**Homo sapiens GPATCH2 (G patch domain-containing protein 2)**

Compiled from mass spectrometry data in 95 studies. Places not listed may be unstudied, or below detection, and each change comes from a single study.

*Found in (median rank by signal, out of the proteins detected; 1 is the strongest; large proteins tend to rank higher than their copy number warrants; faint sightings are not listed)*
K029A cells | #2400 of 6300 (1 study)
22Rv1 cells | #3400 of 7300 (1 study)
MD55A3 cells | #3800 of 7700 (1 study)
K562 cells | #3900 of 7900 (2 studies, 3200 to 4700)
stem cell-derived cerebral organoids | #3500 of 5600 (1 study)
Flp-In T-REx 293 cells | #4300 of 8300 (1 study)
prostate cancer cells | #4700 of 9600 (1 study)
KBM-7 cells | #4200 of 7500 (1 study)
A375 cells | #4500 of 8100 (3 studies, 2300 to 5200)
D283 Med cells | #4900 of 9600 (1 study)
RKO cells | #4200 of 7000 (1 study)
HaCaT cells (Homo sapiens with Human alphaherpesvirus 1) | #4000 of 5800 (1 study)
HEK293 cells | #4700 of 7900 (4 studies, 4100 to 6500)
SEM cells | #4800 of 8100 (1 study)
HaCaT cells | #4500 of 7100 (2 studies, 3900 to 5000)
A549 cells | #4700 of 7700 (4 studies, 2600 to 5200)
MIA PaCa-2 cells | #4600 of 7400 (2 studies, 4200 to 4900)
germinal vesicle oocytes | #4200 of 6000 (1 study)
HEK293T cells | #4600 of 7300 (5 studies, 3000 to 6300)
fibroblasts (Homo sapiens with Human betaherpesvirus 5) | #4500 of 6900 (1 study)
SUM159PT cells | #4600 of 7200 (1 study)
Ishikawa cells | #4600 of 6800 (1 study)
A2780 cells | #4800 of 7300 (1 study)
SH-SY5Y cells | #5300 of 8900 (4 studies, 3200 to 5900)
mammary xenograft tumor (Homo sapiens with Mus musculus) | #5100 of 8300 (1 study)
A-498 cells | #4900 of 7400 (1 study)
MM.1S cells | #5000 of 7600 (2 studies, 4700 to 5200)
LM2 cells | #4800 of 7100 (1 study)
RC-K8 cells | #5100 of 7800 (1 study)
HCT116 cells | #5500 of 9000 (3 studies, 3300 to 5800)
MCF7 and T47D cells | #5000 of 7400 (1 study)
MCF-7 cells | #5300 of 8000 (6 studies, 4400 to 5800)
NCI-H929 cells | #5500 of 8500 (1 study)
U2OS cells | #5600 of 8700 (1 study)
iPSC-derived neuronal cells | #5200 of 7600 (1 study)
Huh7 cells | #6200 of 11000 (1 study)
NALM-6 cells | #5600 of 8100 (1 study)
MDA-MB-468 cells | #6700 of 11000 (1 study)
induced pluripotent stem cells | #6300 of 9600 (2 studies, 6200 to 6400)
embryoid bodies | #6300 of 9500 (1 study)
T-REx-293 cells | #6200 of 8900 (1 study)
lymphoma cell lines | #6200 of 9100 (1 study)
LS180 cells | #6800 of 11000 (1 study)
1321N1 cells | #6900 of 11000 (1 study)
SK-MEL-28 cells | #7100 of 11000 (1 study)

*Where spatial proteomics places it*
cytosol (UniProt gives nucleus and nucleolus) | NCI-H2009 cells, HEK293 cells, A549 cells
cytosol, including cytoskeleton (UniProt gives nucleus and nucleolus) | HCC827 cells, MCF7 cells, NCI-H322 cells

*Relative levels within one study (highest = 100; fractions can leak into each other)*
haematopoietic and lymphoid cancer cell lines 100, prostate cancer cell lines 78, autonomic ganglia cancer cell lines 75, large intestine cancer cell lines 67, down to thyroid cancer cells 21
MCF7 cells 100, LCC2 cells 65, HCC1569 cells 58, HCC1937 cells 56, down to BT-549 cells 41
MCF7 cells 100, MDA-MB-157 cells 82, CAL-51 cells 69, SUM149PT cells 67, down to BT-20 cells 54

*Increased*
auxin-induced UPF1 depletion (24 h) vs DMSO, in human HCT116 cells with auxin-inducible degron-tagged UPF1: 1.5x (n=4)
chronic heat stress 39 °C for 1 day vs 37 °C, wild type, in human HEK293T cells: 1.7x (n=3)
chronic heat stress 39 °C for 4 days vs 37 °C, wild type, in human HEK293T cells: 1.6x (n=3)
imatinib-resistant ImR vs parental K562, both drug-free, in human K562 chronic myeloid leukemia cells and their imatinib-resistant derivative ImR: 1.5x (n=4)
FGF2 (24 h) vs control, in human MCF-7 breast cancer cells: 1.7x (n=3)

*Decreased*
PeS-9 (4 µM, 4 h) vs DMSO vehicle, in human 22Rv1 prostate cancer cells: 1.6x (n=3)
YRDC knockdown vs control knockdown, both in high threonine medium, in human GSC456 glioblastoma stem cells: 1.6x (n=4)
TGFB1 (10 ng/mL, 48 h) vs untreated, in human HCCLM3 hepatocellular carcinoma cells: 2.3x (n=3)
NDUFA8 knockout vs wild type, in human HEK293T cells: 1.9x (n=3)
day 8 vs day 0 of neuronal differentiation, in H9 human embryonic stem cells differentiating into induced neurons by NGN2 induction: 1.4x (n=2)
day 10 vs day 0 of neuronal differentiation, in H9 human embryonic stem cells differentiating into induced neurons by NGN2 induction: 1.5x (n=2)
day 12 vs day 0 of neuronal differentiation, in H9 human embryonic stem cells differentiating into induced neurons by NGN2 induction: 1.4x (n=2)
day 7 of neuronal induction vs undifferentiated iPSCs, in human iPSC-derived cells carrying doxycycline-inducible NGN2, cultured feeder-free: quantified only in iPSC (n=3)
day 14 of neuronal induction vs undifferentiated iPSCs, in human iPSC-derived cells carrying doxycycline-inducible NGN2, cultured feeder-free: quantified only in iPSC (n=3)
day 17 of differentiation vs day 0, in human induced pluripotent stem cells differentiated into keratinocytes in culture: 1.6x (n=5)
compound T (48 h) vs DMSO, in human LNCaP cells: 1.8x (n=3)
palbociclib (7 days) vs DMSO, in serum-containing medium, in human MDA-MB-231 breast cancer cells: 1.6x (n=2)
palbociclib (7 days) vs DMSO, serum-free medium for the last 24 h, in human MDA-MB-231 breast cancer cells: 1.8x (n=3)
500 nM brequinar (7 days) vs DMSO, in human PaTu-8902 pancreatic cancer cells: 1.8x (n=3)
5 uM brequinar (7 days) vs DMSO, in human PaTu-8902 pancreatic cancer cells: 2x (n=3)
retinoic acid in 10% FBS for 6 days vs undifferentiated, in human SH-SY5Y neuroblastoma cells: 2.6x (n=3)
retinoic acid then retinoic acid plus TPA in 10% FBS for 6 days vs undifferentiated, in human SH-SY5Y neuroblastoma cells: 3.4x (n=3)
retinoic acid in 3% FBS for 6 days vs undifferentiated, in human SH-SY5Y neuroblastoma cells: 2.5x (n=3)
retinoic acid then retinoic acid plus TPA in 3% FBS for 6 days vs undifferentiated, in human SH-SY5Y neuroblastoma cells: 2.6x (n=3)
hypoxia vs normoxia, both at pH 6.4, in human SW1222 colorectal cancer cells: 3x (n=3)
acidic pH 6.4 vs pH 7.4, both in hypoxia, in human SW1222 colorectal cancer cells: 1.9x (n=3)

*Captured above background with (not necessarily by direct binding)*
DHX15 pull-down vs control IgG, in immunoprecipitates from cultured human cells carrying a control Renilla sgRNA: quantified only in DHX15 IP (n=3)
AMP-Rlig1 pull-down vs bead control, unstressed cells, in pull-downs with recombinant AMP-Rlig1 from lysates of human HEK293 Rlig1-knockout cells vs pull-downs with beads alone from lysates of human HEK293 Rlig1-knockout cells: quantified only in AMP-Rlig1 (n=3)
lysosomal APEX2 (LAMP1) vs cytosolic APEX2 (NES), in streptavidin pull-downs of APEX2-biotinylated proteins from human HEK293T cells: 7x (n=3)

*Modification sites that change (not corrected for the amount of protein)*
S115 and/or S117 phosphorylation (Q9NW75): CT45 siRNA vs control siRNA, carboplatin, in human 59M ovarian cancer cells: 1.6x higher (n=4)
S115 and/or S117 phosphorylation (Q9NW75): differentiated adipocytes (solvent) vs preadipocytes, in differentiated human SGBS adipocytes at day 12 vs human SGBS preadipocytes: 4.3x lower (n=4)
S129 phosphorylation (Q9NW75): bFGF (50 ng/ml, 5 min) vs PBS, both with DMSO pretreatment, in human D425 medulloblastoma cells: 1.5x higher (n=3)
S129 phosphorylation (Q9NW75): Salmonella infection (30 min) vs uninfected, in human HCT116 cells: 2.1x higher (n=3)
S129 phosphorylation (Q9NW75): Salmonella infection for 2 h vs 30 min, in human HCT116 cells: 1.7x lower (n=3)
S129 phosphorylation (Q9NW75): 10% serum (10 min) vs untreated, in human ML-1 cells: 3x higher (n=4)
S129 phosphorylation (Q9NW75): USP7 inhibitor (2 h) vs untreated, in human retinal pigment epithelial cells: 1.4x higher (n=3)
S129 phosphorylation (Q9NW75): okadaic acid vs untreated, in human retinal pigment epithelial cells: 1.5x higher (n=3)
S129 phosphorylation (Q9NW75): additional 10% serum (10 min) vs untreated, in human SU-DHL-4 cells: 2.2x lower (n=4)
S146 phosphorylation (Q9NW75): vvDD-IL2 vaccinia virus infection vs mock, in human PANC-1 pancreatic carcinoma cells: 1.4x lower (n=4)
S195 phosphorylation (Q9NW75): DYRK1B-SFB overexpression (doxycycline, 36 h) vs DYRK1B control line, in human RPE1 epithelial cells: 1.3x higher (n=2)
S284 phosphorylation (Q9NW75): activation for 15 min vs unstimulated, in human Jurkat T cells: 1.6x lower (n=3)
S284 phosphorylation (Q9NW75): activation for 6 h vs unstimulated, in human Jurkat T cells: 3.1x lower (n=3)
S284 phosphorylation (Q9NW75): DYRK1B-SFB overexpression (doxycycline, 36 h) vs DYRK1B control line, in human RPE1 epithelial cells: 3x higher (n=2)
S54 phosphorylation (Q9NW75): DYRK1B-SFB overexpression (doxycycline, 36 h) vs DYRK1B control line, in human RPE1 epithelial cells: 1.5x higher (n=2)
S54 phosphorylation (Q9NW75): DYRK1A(WT)-SFB overexpression vs parental, in human RPE-1 retinal pigment epithelial cells: 1.9x lower (n=4)
S54 phosphorylation (Q9NW75): kinase-dead DYRK1A(K188R)-SFB vs wild-type DYRK1A-SFB overexpression, in human RPE-1 retinal pigment epithelial cells: 1.8x higher (n=4)
T50 and/or S54 phosphorylation (Q9NW75): CT45 siRNA vs control siRNA, untreated, in human 59M ovarian cancer cells: 1.6x higher (n=4)